# Tk2 (Thymidine kinase 2, mitochondrial) in Rattus norvegicus [D3ZGQ2]

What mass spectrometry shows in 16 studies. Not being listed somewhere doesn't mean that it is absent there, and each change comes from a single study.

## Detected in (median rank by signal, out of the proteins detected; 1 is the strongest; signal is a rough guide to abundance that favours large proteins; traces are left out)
- nucleus accumbens [#2000 of 5900 (2 studies, 1500 to 2400)]
- hippocampus [#2800 of 8000 (3 studies, 2600 to 4600)]
- kidney tubules [#2800 of 5900 (1 study)]
- liver [#2500 of 3900 (2 studies, 1800 to 3200)]
- glomerulus [#3500 of 6200 (1 study)]
- cerebellum molecular layer [#3200 of 5100 (1 study)]
- frontal cortex [#3500 of 5800 (2 studies, 2800 to 4200)]
- trigeminal ganglion [#3200 of 4800 (1 study)]
- kidney [#4100 of 7600 (2 studies, 3500 to 4800)]
- cerebellar white matter [#3300 of 4900 (1 study)]
- INS-1E cells [#6000 of 10000 (1 study)]
- neurointermediate lobe of pituitary [#5300 of 7800 (1 study)]

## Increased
- angiotumoroids of primary rat breast tumor cells co-cultured with adipose-derived microvascular fragments in low-attachment culture vs spheroids of rat adipose-derived microvascular fragments grown in low-attachment culture | angiotumoroid (tumor cells plus microvascular fragments) vs microvascular fragment spheroid | 1.6× (n=4)